Prkcg – Protein kinase C gamma type in Rattus norvegicus

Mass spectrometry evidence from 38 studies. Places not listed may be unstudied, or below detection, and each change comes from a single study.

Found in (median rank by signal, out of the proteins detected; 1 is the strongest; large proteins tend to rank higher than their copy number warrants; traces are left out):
  hippocampus [#180 of 4000 (11 studies, middle half 140 to 380)]
  medial prefrontal cortex [#190 of 4500 (1 study)]
  cerebellar white matter [#200 of 4900 (1 study)]
  medial amygdala [#280 of 4500 (1 study)]
  nucleus accumbens [#340 of 5900 (2 studies, 140 to 530)]
  neocortex [#270 of 3300 (1 study)]
  frontal cortex [#370 of 5800 (2 studies, 360 to 380)]
  lateral septum [#310 of 3800 (1 study)]
  cerebellum molecular layer [#480 of 5100 (1 study)]
  brain [#530 of 3200 (9 studies, middle half 410 to 630)]
  cerebral cortex [#860 of 3900 (1 study)]
  cortical neurons [#1500 of 4700 (1 study)]
  spinal cord [#1900 of 6200 (3 studies, 1200 to 3800)]

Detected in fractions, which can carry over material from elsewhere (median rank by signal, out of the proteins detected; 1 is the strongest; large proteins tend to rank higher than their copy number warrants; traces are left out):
  hippocampus, synaptosomes [#120 of 2100 (1 study)]
  hippocampus, synaptoneurosomes [#160 of 3800 (1 study)]
  frontal cortex, synaptosomes [#270 of 6700 (1 study)]
  brain, synaptic vesicles [#160 of 2300 (2 studies, 150 to 180)]
  cultured neurons, membranes [#180 of 2300 (1 study)]
  prefrontal cortex, synaptosomes [#170 of 1800 (1 study)]
  striatum, membranes [#210 of 2400 (1 study)]

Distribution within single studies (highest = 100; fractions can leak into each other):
  brain 100

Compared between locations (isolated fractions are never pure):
  Rattus norvegicus brain; synaptic vesicle fraction vs synaptosome fraction: 2.3-fold higher (n=3)
  Rattus norvegicus; brain vs liver: quantified only in brain (n=3)